# Sus scrofa COL4A6, Collagen IV NC1 domain-containing protein [A0A287BNB4]

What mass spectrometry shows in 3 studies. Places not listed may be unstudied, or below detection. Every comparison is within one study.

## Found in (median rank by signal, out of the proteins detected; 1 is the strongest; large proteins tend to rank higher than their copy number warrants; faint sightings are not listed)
* artery; no. 150 of 2100 (1 study)
* lung; no. 1600 of 4600 (1 study)
* pancreas; no. 3200 of 6900 (1 study)

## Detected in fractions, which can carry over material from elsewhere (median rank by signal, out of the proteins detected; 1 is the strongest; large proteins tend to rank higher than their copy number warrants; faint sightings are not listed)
* artery, decellularized extracellular matrix; no. 220 of 2400 (1 study)
* breast, decellularized extracellular matrix; no. 370 of 1300 (1 study)